Chaetomium thermophilum CTHT_0025050 (Pyruvate dehydrogenase complex protein X component, mitochondrial)

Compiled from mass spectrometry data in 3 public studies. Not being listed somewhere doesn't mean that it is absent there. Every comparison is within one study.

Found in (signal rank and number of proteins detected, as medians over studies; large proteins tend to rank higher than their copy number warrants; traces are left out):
- mycelium — #560 of 3700 (1 study)
- cultured cells — #730 of 5000 (1 study)

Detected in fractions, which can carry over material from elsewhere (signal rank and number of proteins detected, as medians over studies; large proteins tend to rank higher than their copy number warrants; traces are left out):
- cultured cells, high-molecular-weight SEC fractions — #740 of 3000 (1 study)